# TGGT1_237200, sphingolipid delta 4 desaturase/c-4 hydroxylase protein des2 family protein in Toxoplasma gondii

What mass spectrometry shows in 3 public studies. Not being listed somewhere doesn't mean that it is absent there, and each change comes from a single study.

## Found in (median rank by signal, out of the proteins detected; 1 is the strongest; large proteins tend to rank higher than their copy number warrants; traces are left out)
• tachyzoites | no. 3000 of 4800 (2 studies, 2700 to 3300)

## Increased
• Toxoplasma gondii tachyzoites (RH dKU80 background) complemented with TgPRO, grown in human fibroblasts and isolated | 1% oxygen vs 21% oxygen, in parasites with wild-type TgPRO | 1.7x (n=3)
• Toxoplasma gondii tachyzoites (RH dKU80 background) complemented with TgPRO, grown in human fibroblasts and isolated | 1% oxygen vs 21% oxygen, in parasites with RNA-binding-deficient TgPRO mutant | 1.5x (n=3)